== Clathrin light chain (LOC100813474), Glycine max [C6TG81] ==

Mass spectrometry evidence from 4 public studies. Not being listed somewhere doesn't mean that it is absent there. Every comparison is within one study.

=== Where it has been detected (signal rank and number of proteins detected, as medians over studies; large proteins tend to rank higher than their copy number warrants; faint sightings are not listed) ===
leaf | no. 730 of 4500 (2 studies, 670 to 780)
seed | no. 980 of 3500 (1 study)
root | no. 1300 of 5500 (1 study)